**Trypanosoma cruzi 40S ribosomal protein S14, putative (Tc00.1047053409117.20) [Q4D6I5]**

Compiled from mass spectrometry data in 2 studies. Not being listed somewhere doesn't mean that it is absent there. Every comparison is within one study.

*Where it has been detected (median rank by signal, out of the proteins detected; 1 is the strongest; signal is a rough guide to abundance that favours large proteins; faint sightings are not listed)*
- amastigotes: #79 of 4700 (1 study)
- cultured cells: #60 of 1900 (1 study)
- cultured cells: #67 of 1900 (1 study)
- epimastigotes: #220 of 7500 (1 study)
- trypomastigotes: #180 of 3400 (1 study)